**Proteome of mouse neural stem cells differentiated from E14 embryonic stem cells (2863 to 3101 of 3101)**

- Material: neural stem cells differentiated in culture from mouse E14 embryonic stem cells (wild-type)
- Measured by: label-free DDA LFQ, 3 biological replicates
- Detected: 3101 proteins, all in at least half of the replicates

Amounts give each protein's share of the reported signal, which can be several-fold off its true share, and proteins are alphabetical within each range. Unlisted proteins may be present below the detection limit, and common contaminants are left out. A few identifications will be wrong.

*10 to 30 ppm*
symbol,description
Abcd3,ATP-binding cassette sub-family D member 3
Abraxas2,BRISC complex subunit Abraxas 2
Acbd3,Golgi resident protein GCP60
Acbd6,Acyl-CoA-binding domain-containing protein 6
Agk,"Acylglycerol kinase, mitochondrial"
Ahdc1,Transcription factor Gibbin
Akr1b7,Aldo-keto reductase family 1 member B7
Amd1/Amd2,S-adenosylmethionine decarboxylase proenzyme 1
Amot,Angiomotin
Ankrd28,Serine/threonine-protein phosphatase 6 regulatory ankyrin repeat subunit A
Apobec3,DNA dC->dU-editing enzyme APOBEC-3
Araf,Serine/threonine-protein kinase A-Raf
Arfgap1,ADP-ribosylation factor GTPase-activating protein 1
Arhgef18,Rho guanine nucleotide exchange factor 18
Arhgef7/Arhgef6,Rho guanine nucleotide exchange factor 7
Armc8,Armadillo repeat-containing protein 8
Armt1,Damage-control phosphatase ARMT1
Asb6,Ankyrin repeat and SOCS box protein 6
Atp6v0a1,V-type proton ATPase 116 kDa subunit a 1
Atpaf1,ATP synthase mitochondrial F1 complex assembly factor 1
Atrx,Transcriptional regulator ATRX
Brd8,Bromodomain-containing protein 8
Bub1b,Mitotic checkpoint serine/threonine-protein kinase BUB1 beta
Castor1/Castor2,Cytosolic arginine sensor for mTORC1 subunit 1
Ccdc117,Coiled-coil domain-containing protein 117
Ccz1,Vacuolar fusion protein CCZ1 homolog
Cdc42bpb,Serine/threonine-protein kinase MRCK beta
Cdh2,Cadherin-2
Cdk5rap3,CDK5 regulatory subunit-associated protein 3
Cemip2,Cell surface hyaluronidase
Cert1,Ceramide transfer protein
Cgnl1,Cingulin-like protein 1
Chmp7,Charged multivesicular body protein 7
Cnot4,CCR4-NOT transcription complex subunit 4
Coasy,Bifunctional coenzyme A synthase
Cog2,Conserved oligomeric Golgi complex subunit 2
Cog4,Conserved oligomeric Golgi complex subunit 4
Cog5,Conserved oligomeric Golgi complex subunit 5
Commd1,COMM domain-containing protein 1
Commd10,COMM domain-containing protein 10
Ctc1,CST complex subunit CTC1
Cxxc1,CXXC-type zinc finger protein 1
Cyria,CYFIP-related Rac1 interactor A
Ddx41,Probable ATP-dependent RNA helicase DDX41
Dhps,Deoxyhypusine synthase
Dmd,Dystrophin
Dnmt3l,DNA (cytosine-5)-methyltransferase 3-like
Dtd1,D-aminoacyl-tRNA deacylase 1
Eapp,E2F-associated phosphoprotein
Ebp,"3-beta-hydroxysteroid-Delta(8),Delta(7)-isomerase"
Ect2,Protein ECT2
Eipr1,EARP and GARP complex-interacting protein 1
Elavl2/Elavl4,ELAV-like protein 2
Epn2,Epsin-2
Eps15,Epidermal growth factor receptor substrate 15
Exoc2,Exocyst complex component 2
Farp1,"FERM, ARHGEF and pleckstrin domain-containing protein 1"
Fblim1,Filamin-binding LIM protein 1
Flot2,Flotillin-2
Fnbp1,Formin-binding protein 1
Gcc2,GRIP and coiled-coil domain-containing protein 2
Ggct,Gamma-glutamylcyclotransferase
Heatr6,HEAT repeat-containing protein 6
Helb,DNA helicase B
Helz,Probable helicase with zinc finger domain
Hjurp,Holliday junction recognition protein
Hspa1a/Hspa1b,Heat shock 70 kDa protein 1A
Impa2,Inositol monophosphatase 2
Ints11,Integrator complex subunit 11
IntS13,Integrator complex subunit 13
Ints8,Integrator complex subunit 8
Jarid2,Protein Jumonji
Kdm3b,Lysine-specific demethylase 3B
Kdm5c,Lysine-specific demethylase 5C
Kif20b,Kinesin-like protein KIF20B
Klc3,Kinesin light chain 3
Klhdc4,Kelch domain-containing protein 4
Knop1,Lysine-rich nucleolar protein 1
Kntc1,Kinetochore-associated protein 1
Lims1/Lims2,LIM and senescent cell antigen-like-containing domain protein 1
Lin28b,Protein lin-28 homolog B
Llgl1,Lethal(2) giant larvae protein homolog 1
Luzp1,Leucine zipper protein 1
Lysmd2,LysM and putative peptidoglycan-binding domain-containing protein 2
Map3k4,Mitogen-activated protein kinase kinase kinase 4
Mcm3ap,Germinal-center associated nuclear protein
Med17,Mediator of RNA polymerase II transcription subunit 17
Mocs3,Adenylyltransferase and sulfurtransferase MOCS3
Mphosph8,M-phase phosphoprotein 8
Mrgbp,MRG/MORF4L-binding protein
Mrpl47,Large ribosomal subunit protein uL29m
Mtmr2,"Phosphatidylinositol-3,5-bisphosphate 3-phosphatase MTMR2"
Mvp,Major vault protein
Naa16,"N-alpha-acetyltransferase 16, NatA auxiliary subunit"
Naa30,N-alpha-acetyltransferase 30
Naa35,"N-alpha-acetyltransferase 35, NatC auxiliary subunit"
Naa38,"N-alpha-acetyltransferase 38, NatC auxiliary subunit"
Ncapd3,Condensin-2 complex subunit D3
Ndufa12,NADH dehydrogenase [ubiquinone] 1 alpha subcomplex subunit 12
Ndufaf2,NADH dehydrogenase [ubiquinone] 1 alpha subcomplex assembly factor 2
Necap2,Adaptin ear-binding coat-associated protein 2
Nectin1,Nectin-1
Nmnat1,Nicotinamide/nicotinic acid mononucleotide adenylyltransferase 1
Nom1,Nucleolar MIF4G domain-containing protein 1
Nop9,Nucleolar protein 9
Npc1,NPC intracellular cholesterol transporter 1
Nradd,Death domain-containing membrane protein NRADD
Nubp1,Cytosolic Fe-S cluster assembly factor NUBP1
Nudt1,Oxidized purine nucleoside triphosphate hydrolase
Nudt10/Nudt11/Nudt4,Diphosphoinositol polyphosphate phosphohydrolase 3-alpha
Nuf2,Kinetochore protein Nuf2
Nxn,Nucleoredoxin
Paat,ATPase PAAT
Pakap,PALM2-AKAP2 fusion protein
Pals2,Protein PALS2
Paxbp1,PAX3- and PAX7-binding protein 1
Pcgf6,Polycomb group RING finger protein 6
Pcnt,Pericentrin
Pdcl,Phosducin-like protein
Peg3,Paternally-expressed gene 3 protein
Pex5,Peroxisomal targeting signal 1 receptor
Pfkp,"ATP-dependent 6-phosphofructokinase, platelet type"
Phf10,PHD finger protein 10
Phf23,PHD finger protein 23
Pigs,GPI-anchor transamidase component PIGS
Pik3r4,Phosphoinositide 3-kinase regulatory subunit 4
Pkn2,Serine/threonine-protein kinase N2
Plxnb2,Plexin-B2
Pold3,DNA polymerase delta subunit 3
Pole,DNA polymerase epsilon catalytic subunit A
Polr3b,DNA-directed RNA polymerase III subunit RPC2
Pon2,Serum paraoxonase/arylesterase 2
Ppil2,RING-type E3 ubiquitin-protein ligase PPIL2
Ppip5k2/Ppip5k1,Inositol hexakisphosphate and diphosphoinositol-pentakisphosphate kinase 2
Ppp2r5a,Serine/threonine-protein phosphatase 2A 56 kDa regulatory subunit alpha isoform
Ppp6r1,Serine/threonine-protein phosphatase 6 regulatory subunit 1
Preb,Guanine nucleotide-exchange factor SEC12
Prrc2b,Protein PRRC2B
Ptprf,Receptor-type tyrosine-protein phosphatase F
Rab21,Ras-related protein Rab-21
Rab3gap1,Rab3 GTPase-activating protein catalytic subunit
Ranbp9,Ran-binding protein 9
Rbm5,RNA-binding protein 5
Rbms2,"RNA-binding motif, single-stranded-interacting protein 2"
Rcor1/Rcor3,REST corepressor 1
Rexo4,RNA exonuclease 4
Rnf214,RING finger protein 214
Rnf40,E3 ubiquitin-protein ligase BRE1B
Rp2,Protein XRP2
Sfswap,"Splicing factor, suppressor of white-apricot homolog"
Skt,Sickle tail protein
Slc1a5,Neutral amino acid transporter B(0)
Sord,Sorbitol dehydrogenase
Spart,Spartin
Spout1,28S rRNA (uridine-N(3))-methyltransferase
Sptlc1,Serine palmitoyltransferase 1
Sptlc2,Serine palmitoyltransferase 2
Stk4,Serine/threonine-protein kinase 4
Sun1,SUN domain-containing protein 1
Sypl1,Synaptophysin-like protein 1
Tacc2,Transforming acidic coiled-coil-containing protein 2
Taf5,Transcription initiation factor TFIID subunit 5
Tbcc,Tubulin-specific chaperone C
Tbk1,Serine/threonine-protein kinase TBK1
Tcf25,Ribosome quality control complex subunit TCF25
Tdp1,Tyrosyl-DNA phosphodiesterase 1
Tfb1m,"Dimethyladenosine transferase 1, mitochondrial"
Tgoln1/Tgoln2,Trans-Golgi network integral membrane protein 1
Tgs1,Trimethylguanosine synthase
Tmtc3,Protein O-mannosyl-transferase TMTC3
Tnks,Poly [ADP-ribose] polymerase tankyrase-1
Trappc11,Trafficking protein particle complex subunit 11
Trappc4,Trafficking protein particle complex subunit 4
Trim27,Zinc finger protein RFP
Tssc4,U5 small nuclear ribonucleoprotein TSSC4
Ttk,Dual specificity protein kinase TTK
Ufl1,E3 UFM1-protein ligase 1
Ung,Uracil-DNA glycosylase
Usp8,Ubiquitin carboxyl-terminal hydrolase 8
Vamp7,Vesicle-associated membrane protein 7
Virma,Protein virilizer homolog
Vps16,Vacuolar protein sorting-associated protein 16 homolog
Vps51,Vacuolar protein sorting-associated protein 51 homolog
Washc3,WASH complex subunit 3
Wdr70,WD repeat-containing protein 70
Xrn1,5'-3' exoribonuclease 1
Zc3h13,Zinc finger CCCH domain-containing protein 13
Zfand5,AN1-type zinc finger protein 5
Znf330,Zinc finger protein 330
Znf568,Zinc finger protein 568

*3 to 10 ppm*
symbol,protein
Aars2,"Alanine--tRNA ligase, mitochondrial"
Abl2,Tyrosine-protein kinase ABL2
Acp6,Lysophosphatidic acid phosphatase type 6
Add1,Alpha-adducin
Alg13,UDP-N-acetylglucosamine transferase subunit ALG13
Arih2,E3 ubiquitin-protein ligase ARIH2
Arrb2,Beta-arrestin-2
Dars2,"Aspartate--tRNA ligase, mitochondrial"
Edrf1,Erythroid differentiation-related factor 1
Ehmt1,Histone-lysine N-methyltransferase EHMT1
Ell,RNA polymerase II elongation factor ELL
Ergic3,Endoplasmic reticulum-Golgi intermediate compartment protein 3
Exoc3,Exocyst complex component 3
Exosc1,Exosome complex component CSL4
Fam107b,Protein FAM107B
Fcf1,rRNA-processing protein FCF1 homolog
Galk2,N-acetylgalactosamine kinase
Gpr107,Protein GPR107
Hccs,Holocytochrome c-type synthase
Herc2,E3 ubiquitin-protein ligase HERC2
Hp1bp3,Heterochromatin protein 1-binding protein 3
Inppl1,"Phosphatidylinositol 3,4,5-trisphosphate 5-phosphatase 2"
Iqgap2,Ras GTPase-activating-like protein IQGAP2
Mnd1,Meiotic nuclear division protein 1 homolog
Mov10,Putative helicase MOV-10
Mrpl17,Large ribosomal subunit protein bL17m
Mtcl3,Microtubule cross-linking factor 3
Mtf2,Metal-response element-binding transcription factor 2
Myo10,Unconventional myosin-X
N4bp1,NEDD4-binding protein 1
Nt5c3a,Cytosolic 5'-nucleotidase 3A
Palm3,Paralemmin-3
Pank2/Pank3,"Pantothenate kinase 2, mitochondrial"
Pias1/Pias2,E3 SUMO-protein ligase PIAS1
Polr3d,DNA-directed RNA polymerase III subunit RPC4
Rimoc1,RAB7A-interacting MON1-CCZ1 complex subunit 1
Sec16a,Protein transport protein Sec16A
Slc12a7,Solute carrier family 12 member 7
Snrnp27,U4/U6.U5 small nuclear ribonucleoprotein 27 kDa protein
Snx16,Sorting nexin-16
Spdl1,Protein Spindly
Specc1l,Cytospin-A
Spns1,Protein spinster homolog 1
Srpk2,SRSF protein kinase 2
Terf2,Telomeric repeat-binding factor 2
Tkfc,Triokinase/FMN cyclase
Tom1l1,TOM1-like protein 1
Use1,Vesicle transport protein USE1
Xpnpep3,Xaa-Pro aminopeptidase 3